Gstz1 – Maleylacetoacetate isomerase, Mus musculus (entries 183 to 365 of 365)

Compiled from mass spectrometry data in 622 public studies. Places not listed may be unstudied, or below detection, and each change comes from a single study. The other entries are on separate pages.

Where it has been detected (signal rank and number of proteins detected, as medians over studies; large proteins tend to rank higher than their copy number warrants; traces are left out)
Ba/F3 cells — no. 3100 of 5700 (1 study)
cultured microglia — no. 3400 of 7000 (1 study)
microglia — no. 3200 of 6100 (8 studies, middle half 3000 to 4000)
cardiac outflow tract — no. 3200 of 6200 (1 study)
Hoxb8-derived neutrophils — no. 2600 of 3900 (1 study)
blastocyst — no. 3000 of 5100 (2 studies, 2500 to 3500)
cortical neurons (Mus musculus with West Nile virus) — no. 2900 of 4800 (1 study)
lung adenocarcinoma cells — no. 3200 of 5500 (1 study)
activated B cells — no. 3800 of 7800 (2 studies, 3000 to 4500)
B cells — no. 3500 of 6800 (2 studies, 2900 to 4100)
dentate gyrus granule cell layer — no. 2600 of 3700 (1 study)
embryonic fibroblasts — no. 3500 of 6700 (11 studies, middle half 2700 to 4300)
RAW264.7 cells — no. 3200 of 5500 (2 studies, 3100 to 3300)
round spermatids — no. 3400 of 6100 (2 studies, 3300 to 3400)
Th17 cells — no. 3400 of 6000 (1 study)
late 2-cell embryo — no. 3200 of 5200 (2 studies, 3100 to 3200)
retinal progenitor cells — no. 3000 of 4700 (1 study)
embryonic stem cells — no. 3500 of 6400 (11 studies, middle half 2700 to 4000)
IMG microglial cells — no. 3900 of 7700 (2 studies, 3800 to 4000)
Hepa 1-6 cells — no. 3500 of 6100 (2 studies, 2800 to 4100)
bone marrow-derived macrophages — no. 3500 of 6200 (3 studies, 2000 to 4000)
CD4+ T cells — no. 3800 of 7100 (6 studies, 2600 to 5000)
embryo head — no. 3900 of 7400 (1 study)
MII oocytes — no. 3300 of 5200 (2 studies, 3100 to 3500)
marginal zone B cells — no. 3200 of 4900 (1 study)
splenic marginal zone B cells — no. 3200 of 4900 (1 study)
lung fibroblasts — no. 3800 of 7100 (1 study)
skin fibroblasts — no. 3300 of 5400 (1 study)
spinal cord stem cell cultures — no. 3200 of 4900 (1 study)
calvaria — no. 3100 of 4600 (1 study)
late 1-cell embryo — no. 3400 of 5200 (2 studies, 3400 to 3500)
CD8+ T cells — no. 3900 of 6800 (7 studies, 3300 to 4500)
spleen B cells — no. 3700 of 5900 (2 studies, 3500 to 3900)
preosteoclasts — no. 3600 of 5600 (1 study)
neocortex — no. 3500 of 5100 (1 study)
neural stem cells — no. 3900 of 6500 (2 studies, 2300 to 5500)
tenocytes — no. 3800 of 6200 (1 study)
head — no. 3700 of 5800 (1 study)
pelvis — no. 3900 of 6100 (1 study)
embryo — no. 3600 of 5400 (2 studies, 3400 to 3900)
Th2 cells — no. 4200 of 7200 (2 studies, 3400 to 5000)
AML cells — no. 3700 of 5600 (1 study)
pancreatic cancer cells — no. 4200 of 7100 (1 study)
podocytes — no. 4300 of 7400 (1 study)
spinal cord macrophages — no. 4600 of 8400 (1 study)
J774A.1 cells — no. 4000 of 5900 (1 study)
forearm bone — no. 4300 of 6400 (1 study)
MutuDC cells — no. 4300 of 6400 (1 study)
femur — no. 4300 of 6200 (1 study)
T cells — no. 4800 of 7400 (1 study)
posterior presomitic mesoderm — no. 5000 of 7400 (1 study)
somites — no. 5100 of 7500 (1 study)
anterior presomitic mesoderm — no. 5300 of 7500 (1 study)

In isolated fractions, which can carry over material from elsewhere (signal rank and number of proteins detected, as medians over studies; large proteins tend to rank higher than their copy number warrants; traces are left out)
liver, extracellular vesicles — no. 37 of 1400 (1 study)
liver, cytoplasm — no. 100 of 6600 (1 study)
liver, membranes — no. 77 of 3500 (1 study)
liver, post-nuclear supernatant — no. 83 of 3800 (1 study)
liver, nuclear extract — no. 130 of 6500 (1 study)
kidney, nuclear extract — no. 190 of 7200 (1 study)
hepatocytes, culture medium — no. 150 of 1400 (1 study)
liver, extracellular matrix — no. 270 of 2800 (1 study)
primary hepatocytes, culture medium — no. 300 of 2900 (1 study)
gonadal white adipocytes, culture medium — no. 460 of 6900 (1 study)
kidney, mitochondria — no. 290 of 1600 (1 study)
lung, nuclear extract — no. 740 of 7400 (1 study)
liver, mitochondria — no. 380 of 1900 (6 studies, 200 to 600)
skeletal muscle, mitochondria — no. 280 of 1000 (1 study)
primary hepatocytes, insoluble fraction — no. 420 of 2200 (1 study)
heart, mitochondria — no. 400 of 1700 (3 studies, 360 to 480)
kidney, extracted fraction — no. 490 of 2300 (1 study)
brown adipose tissue, mitochondria — no. 710 of 4300 (1 study)
liver, nucleus — no. 660 of 2800 (1 study)
brain, mitochondria — no. 640 of 2400 (3 studies, 320 to 700)
cerebral cortex, synaptosomes — no. 1400 of 8100 (1 study)
gastrocnemius muscle, soluble fraction — no. 1200 of 4300 (1 study)
hippocampus, synaptosomes — no. 1700 of 8100 (1 study)
brain endothelial cells, extracellular vesicles — no. 1300 of 4900 (1 study)
bone marrow, cytoplasm — no. 1800 of 8000 (1 study)
heart, membranes — no. 1400 of 4900 (1 study)
inferior colliculus, synaptosome-enriched P2 fraction — no. 1400 of 4700 (1 study)
hippocampus, cytosol — no. 1800 of 7800 (1 study)
cerebral cortex, cytosol — no. 1900 of 8200 (1 study)
small intestinal epithelial cells, membranes — no. 1900 of 6400 (1 study)
bone marrow, membranes — no. 2300 of 8900 (1 study)
C2C12 cells, cytoplasm — no. 2000 of 6900 (1 study)
brain microvessels, microvascular fragments — no. 2400 of 9100 (1 study)

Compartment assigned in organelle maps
mitochondrion (UniProt gives cytoplasm) — cortical neurons, primary neurons
cytoplasm — liver

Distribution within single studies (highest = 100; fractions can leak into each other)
liver mitochondria 100, kidney mitochondria 63, heart mitochondria 40, brown adipose tissue mitochondria 37
right ventricle 100, left ventricle 96, left atrium 46, right atrium 38
liver 100, kidney 63, heart 55, skeletal muscle 49, down to cerebellum 36
liver 100, kidney 38, brain 8
kidney 100, lung 1, thymus 1, spleen 1
BV-2 cells 100, microglia 58, cultured microglia 47
liver 100, kidney 31, brain 11
liver 100, gonadal adipose tissue 85, subcutaneous white adipose tissue 74, kidney 39, down to bone marrow 3
dorsal spinal cord 100, sciatic nerve 91, dorsal root ganglion 25, paw skin 19
fractions of neural stem cells: cytosol 100, whole 61, nucleus 18

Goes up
angiotensin II infusion vs saline, in aorta segments of adult male Apoe-/- mice: 1.7-fold (n=48)
angiotensin II infusion vs saline, in aorta segments of adult male Ldlr-/- mice: 1.8-fold (n=48)
activated vs naive, in primary B cells from mouse lymph nodes: 1.6-fold (n=3)
4 weeks vs 1 week of age, in brain of C57BL/6J mice: 2.2-fold (n=9)
10 months vs 1 month old, wild type, in crude synaptic vesicle fraction from brains of mice: 1.6-fold (n=3)
Clpp knockout vs control, both with non-targeting siRNA, in immortalized mouse embryonic fibroblasts: quantified only in CLPP KO (n=3)
Clpp knockout plus Lonp1 knockdown vs control, in immortalized mouse embryonic fibroblasts: quantified only in CLPP KO + LONP1 KD (n=3)
CHIR99021 only (PD0325901 withdrawn) for 3 days vs 2iL, in mouse E14Tg2a embryonic stem cells: 1.5-fold (n=3)
mTOR inhibitor (24 h) vs untreated, in mouse E14 embryonic stem cells: 2.3-fold (n=3)
mTOR inhibitor (48 h) vs untreated, in mouse E14 embryonic stem cells: 2.3-fold (n=3)
50 nM rapamycin (40 h) vs DMSO in control cells, in mouse EPP2 pancreatic cancer cells with doxycycline-induced Cas9: 1.7-fold (n=5)
50 nM rapamycin (40 h) vs DMSO in Ctu1 knockout cells, in mouse EPP2 pancreatic cancer cells with doxycycline-induced Cas9: 1.8-fold (n=5)
50 nM rapamycin (40 h) vs DMSO in Elp3 knockout cells, in mouse EPP2 pancreatic cancer cells with doxycycline-induced Cas9: 1.6-fold (n=5)
COX10 knockout vs wild type, in gastrocnemius muscle of adult male mice: 2.3-fold (n=3)
120 h vs 0 h, in mouse embryonic stem cell-derived gastruloids: 1.5-fold (n=3)
extracellular lipid IVa vs extracellular Kdo2-lipid A (1 ng/mL, 24 h), in immortalized bone-marrow-derived macrophages from mice: 4.2-fold (n=3)
differentiated enterocyte-like state (Wnt inhibition with IWP-2) vs crypt-like state (Wnt stimulation with CHIR99021), in mini-gut organoids grown from mouse Lgr5+ intestinal stem cells in Matrigel: 2.4-fold (n=3)
differentiated (Wnt inhibition, IWP-2) vs crypt-like (Wnt stimulation, CHIR99021), in mini-gut organoids grown in Matrigel from mouse Lgr5+ intestinal stem cells: 2.4-fold (n=3)
4 weeks vs 1 week of age, in kidney of C57BL/6J mice: 3-fold (n=10)
postnatal day 30 vs postnatal day 1, wild type, in whole lenses of postnatal day 30 C57BL/6J mice vs whole lenses of postnatal day 1 C57BL/6J mice: 1.5-fold (n=3)
NPLC0393 vs no NPLC0393, both with CCl4, in liver of male C57BL/6 mice: 1.4-fold (n=3)
4 weeks vs 1 week of age, in liver of C57BL/6J mice: 1.7-fold (n=10)
p62 T352A knock-in vs p62 wild type, both with hepatocyte Atg7 knockout, in cytoplasmic fraction of livers from 3-month-old C57BL/6 mice: 1.6-fold
postnatal day 21 vs day 15, in oocytes isolated from mouse ovaries: 2.1-fold (n=6)
Mov10l1 conditional knockout vs littermate control, in testes of adult mice: 1.6-fold (n=5)

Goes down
Lactobacillus reuteri lysate vs untreated, day 8 of differentiation, in 3T3-L1 adipocytes differentiated in culture: 2.5-fold (n=4)
cold (6 °C) for 7 days vs thermoneutrality (30 °C), in crude mitochondrial fraction from brown adipose tissue of adult mice: 2-fold (n=3)
germline Ucp1 knockout vs wild type, in brown adipose tissue of adult mice: 1.3-fold (n=8)
high-fat diet vs normal chow diet, in interscapular brown adipose tissue of mice: 1.6-fold (n=4)
12 weeks high-fat diet vs chow diet, in wild type, in brown adipose tissue of mice: 1.4-fold (n=4)
DSS colitis day 10 vs healthy, in decellularized extracellular matrix of colon from mice: 2.6-fold (n=5)
DSS colitis day 80 vs healthy, in decellularized extracellular matrix of colon from mice: 2-fold (n=5)
wild-type C. rodentium-attached cells (6 dpi) vs uninfected, in EpCAM+ colonic epithelial cells sorted from distal colon of C57BL/6 mice: 2-fold (n=3)
CRM12 C. rodentium-attached cells (6 dpi) vs uninfected, in EpCAM+ colonic epithelial cells sorted from distal colon of C57BL/6 mice: 1.7-fold (n=3)
48 h of epiblast-like cell induction vs untreated, in mouse embryonic stem cells (E14TG2a) differentiated towards epiblast-like cells: 1.6-fold (n=4)
8 weeks high-fat diet vs 8 weeks regular chow, in epididymal visceral white adipose tissue of mice: 12-fold (n=5)
4 weeks high-fat diet then 4 weeks chow vs 8 weeks regular chow, in epididymal visceral white adipose tissue of mice: 9-fold (n=5)
medium from Atg7 knockout adipocytes vs medium from wild type adipocytes, both on high-fat diet, in medium conditioned for 24 h by gonadal white adipose tissue adipocytes from high-fat-diet-fed mice: 3.7-fold (n=4)
Pam3CSK4 (100 ng/mL, 6 h) vs untreated, in immortalized bone-marrow-derived macrophages from mice: 3.7-fold (n=3)
extracellular Kdo2-lipid A (1 ng/mL, 24 h) vs untreated, in immortalized bone-marrow-derived macrophages from mice: 3.2-fold (n=3)
Pam3CSK4 priming then transfected Kdo2-lipid A vs untreated, in immortalized bone-marrow-derived macrophages from mice: 2.7-fold (n=3)
LPS (6 h) vs untreated, in immortalized mouse macrophages (wild type): 2-fold (n=3)
wild-type Citrobacter rodentium infection vs uninfected, in intestinal epithelial cells isolated from the colon of mice: 1.7-fold (n=2)
unilateral ureteral obstruction vs sham operation, in kidney of adult mice: 9.4-fold (n=5)
Slc6a6 (TauT) knockout vs wild type, in Lin-negative leukemia stem cells sorted from spleens of leukemic mice: 1.6-fold (n=5)
hepatocyte-specific HyD-LIR-Venus expression (Alb-Cre) vs HyD-LIR flox/flox control without Cre, in livers of 5-week-old HyD-LIR flox/flox mice: 2.7-fold
CCl4 vs olive oil control, in liver of male C57BL/6 mice: 1.6-fold (n=3)
MYC-driven hepatocellular carcinoma (MYC on) vs normal liver (MYC off), in liver of LAP-tTA/tetO-MYC mice: 16-fold (n=9)
hepatocyte Tsc1 knockout with RagA GTP vs wild type, in livers of adult female mice after 24 h fasting: 1.5-fold (n=4)
high-fat diet with ethanol in drinking water vs untreated, in peptidisc membrane protein library from liver of mice: 2.4-fold (n=3)
liver-specific Lonp1 knockout vs wild type, in liver of mice: 2-fold (n=3)
hepatocyte-specific Atg7 knockout vs control, in cytoplasmic fraction of livers from 3-month-old C57BL/6 mice: 2-fold
Ndufs4 knockout vs non-targeting control, in allograft tumors of mouse melanoma cells grown in C57BL/6 mice: 1.3-fold (n=4)
increased flexion loading (Ca3-6) vs normal loading (Ca6-9), in Sdc4 knockout mice, in nucleus pulposus tissue from caudal intervertebral discs of mice: 2.4-fold (n=3)
postnatal day 5 vs day 2, in oocytes isolated from mouse ovaries: 2.3-fold (n=6)
postnatal day 15 vs day 10, in oocytes isolated from mouse ovaries: 2.5-fold (n=6)
Pkp2 conditional knockout vs control, in right ventricle of mice: 1.5-fold (n=5)
high-fat diet, L-NAME and chronic hypoxia vs standard chow diet, in right ventricle of adult mice: 1.5-fold (n=4)

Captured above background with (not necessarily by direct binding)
GR ChIP vs IgG ChIP, high-fat diet, in anti-GR chromatin pull-downs from liver of mice on a high-fat diet vs anti-IgG chromatin pull-downs from liver of mice on a high-fat diet: quantified only in HF GR (n=3)
BMAL1 pull-down vs IgG, nucleoplasmic fraction at ZT8, in pull-downs from nucleoplasmic fractions of livers of wild-type mice vs pull-downs from pooled nucleoplasmic and nucleolar fractions of livers of wild-type mice: 2-fold (n=4)
anti-Z-AAT immunoprecipitation in PiZ mice vs in wild-type mice, in anti-human alpha-1 antitrypsin immunoprecipitates from livers of male C57BL/6J mice: 2.7-fold (n=4)

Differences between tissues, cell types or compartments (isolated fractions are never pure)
abscess interface vs cortex, 10 days post infection, in Mus musculus: quantified only in Cortex 10 dpi (n=2)
pericentric heterochromatin vs whole nuclei, brain, in Mus musculus brain: quantified only in brain nuclei (n=3)
dorsal spinal cord vs dorsal root ganglia, in Mus musculus: 4.1-fold higher (n=6)
kidney vs liver, in Mus musculus mitochondria: 1.6-fold lower (n=5)
kidney vs brain, in Mus musculus: 4.8-fold higher (n=2)
kidney vs brain, in Mus musculus: 2.8-fold higher (n=2)
kidney vs liver, ZT7, in Mus musculus nuclear extract: 2.2-fold lower (n=3)
kidney vs liver, ZT10, in Mus musculus nuclear extract: 3.3-fold lower (n=3)
abscess vs cortex, 10 days post infection, in Mus musculus: quantified only in Cortex 10 dpi (n=2)
left atrium vs left ventricle, in heart tissue of mice: 2-fold lower (n=3)
liver vs heart, in Mus musculus mitochondria: 2.5-fold higher (n=5)
liver vs kidney, in Mus musculus: 1.5-fold higher (n=4)
liver vs brain, in Mus musculus: 13-fold higher (n=2)
liver vs brain, in Mus musculus: 9-fold higher (n=2)
lung vs kidney, in Mus musculus: 77-fold lower (n=3)
lung vs liver, in Mus musculus membranes: 75-fold lower (n=3)
lung vs liver, ZT7, in Mus musculus nuclear extract: 10-fold lower (n=3)
lung vs liver, ZT10, in Mus musculus nuclear extract: 22-fold lower (n=3)
nucleus vs cytosol, in mouse neural stem cells: 5.3-fold lower (n=4)
right atrium vs right ventricle, in heart tissue of mice: 2.2-fold lower (n=3)

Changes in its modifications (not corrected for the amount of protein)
S181 phosphorylation (Q9WVL0): dexamethasone vs untreated, both unstimulated, in mouse 3T3-L1 adipocytes differentiated in culture: 2.3-fold lower (n=4)
S181 phosphorylation (Q9WVL0): TNF vs untreated, both unstimulated, in mouse 3T3-L1 adipocytes differentiated in culture: 2-fold lower (n=4)
S181 phosphorylation (Q9WVL0): long-acting glucagon analogue vs vehicle, chow diet, in liver of mice: 2.6-fold lower (n=4)
Y183 phosphorylation (Q9WVL0): TNF vs untreated, both insulin-stimulated, in mouse 3T3-L1 adipocytes differentiated in culture: 14-fold higher (n=4)